POLI (DNA polymerase iota) in Homo sapiens

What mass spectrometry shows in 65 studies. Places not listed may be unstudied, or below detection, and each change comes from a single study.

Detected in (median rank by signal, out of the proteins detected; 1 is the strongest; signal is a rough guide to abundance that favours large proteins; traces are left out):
testis [rank 2500 of 5700 (1 study)]
VCaP cells [rank 2700 of 7100 (1 study)]
hCMEC/D3 cells [rank 1900 of 3200 (1 study)]
hESC-derived organoids [rank 2800 of 7200 (1 study)]
HEK293 Flp-In cells [rank 3200 of 8400 (1 study)]
embryonic stem cells [rank 3700 of 9300 (2 studies, 3400 to 4000)]
renal proximal tubular epithelial cells [rank 3800 of 7500 (1 study)]
D283 Med cells [rank 4400 of 9600 (1 study)]
urothelial cells [rank 3900 of 7500 (1 study)]
urothelial cells (Homo sapiens with BK polyomavirus) [rank 3900 of 7500 (1 study)]
cardiac organoids [rank 3700 of 6600 (1 study)]
mesenchymal stem cells [rank 3600 of 6300 (1 study)]
cerebral organoids [rank 3400 of 5300 (2 studies, 1400 to 5300)]
iPSC-derived neuronal cells [rank 4100 of 7600 (1 study)]
renal proximal tubular epithelial cells (Homo sapiens with BK polyomavirus) [rank 4000 of 7500 (1 study)]
cancer cell lines [rank 4000 of 7300 (1 study)]
JJN-3 cells [rank 4300 of 8400 (1 study)]
MCF7 cells [rank 3800 of 6000 (4 studies, 1100 to 5900)]
induced pluripotent stem cells [rank 4500 of 8000 (6 studies, 4000 to 5600)]
iPSC-derived cardiomyocytes [rank 4800 of 8600 (2 studies, 4200 to 5400)]
foreskin fibroblasts [rank 5000 of 9000 (1 study)]
LNCaP cells [rank 4700 of 7600 (2 studies, 4300 to 5100)]
kidney tubular epithelial cells [rank 5300 of 9200 (1 study)]
NCI-H660 cells [rank 5400 of 9500 (1 study)]
SH-SY5Y cells [rank 5400 of 9400 (2 studies, 4600 to 6200)]
lentoid bodies [rank 5200 of 8700 (1 study)]
embryoid bodies [rank 4800 of 7200 (1 study)]
HCT116 cells [rank 5400 of 8700 (2 studies, 4200 to 6700)]
prostate cancer cells [rank 5700 of 9600 (1 study)]
Huh7 cells [rank 6100 of 11000 (1 study)]
NCI-H929 cells [rank 5500 of 8500 (1 study)]
BT-474 cells [rank 5500 of 8000 (2 studies, 4100 to 6800)]
mammary xenograft tumor (Homo sapiens with Mus musculus) [rank 5600 of 8100 (1 study)]
Merkel cell carcinoma xenograft tumor (Homo sapiens with Mus musculus) [rank 6400 of 11000 (1 study)]
trophectoderm-like cells [rank 5900 of 8600 (1 study)]
colorectal tumor [rank 7000 of 10000 (1 study)]
1321N1 cells [rank 7300 of 11000 (1 study)]

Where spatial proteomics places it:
cytosol (UniProt gives nucleus) [SGBS preadipocytes]

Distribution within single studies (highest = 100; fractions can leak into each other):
soft tissue cancer cell lines 100, prostate cancer cell lines 89, urinary tract cancer cells 51, haematopoietic and lymphoid cancer cell lines 45, down to upper aerodigestive tract cancer cell lines 32
HCC1187 cells 100, MCF7 cells 96, LCC2 cells 73, HCC70 cells 72, down to HCC1937 cells 41
T47D cells 100, MCF7 cells 88, CAL-51 cells 86, HCC1419 cells 63, down to BT-20 cells 39
MDA-MB-453 cells 100, HCC1599 cells 69, SUM185PE cells 61, BT-549 cells 61, down to HCC1937 cells 38
embryoid bodies 100, embryonic stem cells 84, foreskin fibroblasts 55
embryoid bodies 100, embryonic stem cells 71, foreskin fibroblasts 56
COG-LL-355h cells 100, DND-41 cells 97, MN-60 cells 93, ALL-SIL cells 85, down to NALM-6 cells 33

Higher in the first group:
22Rv1 prostate cancer cells vs benign RWPE-1 cells, both in MEM, in human 22Rv1 prostate cancer cells vs human RWPE-1 benign prostate epithelial cells: quantified only in 22Rv1 (n=3)
embryoid bodies vs iPSCs, in embryoid bodies differentiated from human hi12 iPSCs vs human hi12 induced pluripotent stem cells: 1.5× (n=3)
embryoid body differentiation vs undifferentiated stem cells, in embryoid bodies differentiated from human HS980 embryonic stem cells vs human HS980 embryonic stem cells: 1.3× (n=3)
late basophilic stage vs proerythroblast/early basophilic stage, in FACS-sorted erythroid cells from in vitro differentiation of human CD34+ hematopoietic stem and progenitor cells: 3.2× (n=4)
polychromatophilic stage vs late basophilic stage, in FACS-sorted erythroid cells from in vitro differentiation of human CD34+ hematopoietic stem and progenitor cells: 3.2× (n=4)
orthochromatic stage vs polychromatophilic stage, in FACS-sorted erythroid cells from in vitro differentiation of human CD34+ hematopoietic stem and progenitor cells: 2.5× (n=4)
ATP5F1B knockout vs wild type, in human HEK293 cells: 2.3× (n=3)
doxycycline-induced SPG7 E409Q vs uninduced (DMSO), in human HEK cells with inducible His-tagged SPG7: 1.6× (n=5)
iPSC 201B7 vs parental dermal fibroblasts, in human induced pluripotent stem cells 201B7 vs human dermal fibroblasts HDF1388 in culture: 2× (n=3)
LNCaP prostate cancer cells vs benign RWPE-1 cells, both in MEM, in human LNCaP prostate cancer cells vs human RWPE-1 benign prostate epithelial cells: quantified only in LNCaP (n=3)
large cell neuroendocrine carcinoma vs adenocarcinoma, in early-stage non-small cell lung cancer tumours: 1.4× (n=10)
co-culture with neural progenitor cells vs spheroids alone, in human MCF-7 breast cancer cells FACS-sorted from 3D spheroids: 1.4× (n=4)
IFN-γ (48 h) vs no IFN-γ, both with PTP4A1 siRNA, in human NCI-H1944 lung adenocarcinoma cells: 1.3× (n=3)
day 3 vs day 0 of neuronal induction, 2D culture, in human ReNcell neural stem cells differentiated into neurons: 1.3× (n=2)
stage T2-T3 grade 3 vs stage Ta grade 1 tumours, in urothelial bladder cancer tissue from patients: 2.9× (n=6)

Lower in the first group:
EBV infection (2 days) vs uninfected, in primary B cells isolated from human peripheral blood and cultured: 2.7× (n=3)
EBV infection (4 days) vs uninfected, in primary B cells isolated from human peripheral blood and cultured: 3.2× (n=3)
cortical organoids (IDMA medium) vs undifferentiated iPSCs, in 10-week cortical organoids differentiated from human induced pluripotent stem cells vs human induced pluripotent stem cells (UCLiOO017-A-1 line): quantified only in iPSC (n=3)
CB039 (24 h) vs DMSO, in human HCT-116 colon cancer cells: 1.7× (n=4)
CB093 (24 h) vs DMSO, in human HCT-116 colon cancer cells: 1.7× (n=4)
vaccinia virus 12 h vs 18 h mock, in human HFFF-TERT fibroblasts: 1.4× (n=3)
vaccinia virus 18 h vs 18 h mock, in human HFFF-TERT fibroblasts: 1.5× (n=3)
elesclomol with CuCl2 vs vehicle (DMSO), in human HT-1080 fibrosarcoma cells: 1.4× (n=3)
DMAG-17 (3 days) vs untreated, in proliferative early-passage human IMR90 lung fibroblasts: quantified only in untreated (n=3)
day 2 vs day 0 of neuronal differentiation, in H9 human embryonic stem cells differentiating into induced neurons by NGN2 induction: 1.3× (n=2)
iPSC-derived endothelial cells (day 21) vs undifferentiated iPSCs, in human iPSC-derived endothelial cells vs human induced pluripotent stem cells: 3× (n=3)
day 7 of differentiation vs day 0 iPSCs, in human Ff-I01 iPSCs differentiated into hepatocyte-like cells in 2D culture: 1.6× (n=3)
day 9 of differentiation vs day 0 iPSCs, in human Ff-I01 iPSCs differentiated into hepatocyte-like cells in 2D culture: 1.7× (n=3)
day 11 of differentiation vs day 0 iPSCs, in human Ff-I01 iPSCs differentiated into hepatocyte-like cells in 2D culture: 2.1× (n=3)
day 13 of differentiation vs day 0 iPSCs, in human Ff-I01 iPSCs differentiated into hepatocyte-like cells in 2D culture: 2.9× (n=3); this study has 2 more such comparisons
day 59 duct-like organoids vs day 13 pancreatic progenitors, in pancreatic cells differentiated in vitro from human embryonic stem cell line HUES8: 1.9× (n=3)
10 µM TBBPA vs DMSO (8 days), in in vitro differentiated human SGBS adipocytes: 1.5× (n=4)

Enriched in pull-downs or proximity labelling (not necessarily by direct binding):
PSMC2-BirA* pull-down vs BirA* alone, in streptavidin pull-downs from human HEK293T (Flp-In T-REx 293) cells with tetracycline-induced expression of the biotin ligase BirA*, grown with biotin: 3.9× (n=4)

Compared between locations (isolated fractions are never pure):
membrane/organelle fraction vs cytosol, resting cells, in Homo sapiens CD4+ T cells: 1.4× lower (n=3)
foreskin fibroblasts vs H9 embryonic stem cells, in Homo sapiens: 1.5× lower (n=3)

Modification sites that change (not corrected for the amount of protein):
S502 phosphorylation (Q9UNA4): 4 days vs 0 min of differentiation, in human pluripotent stem cells differentiating into cerebral organoids: 1.4× higher (n=4)
S502 phosphorylation (Q9UNA4): 8 days vs 0 min of differentiation, in human pluripotent stem cells differentiating into cerebral organoids: 1.8× higher (n=4)
T499 phosphorylation (Q9UNA4): 10% serum (10 min) vs untreated, in human cardiac myocytes (HCM) in culture: 15× higher (n=4)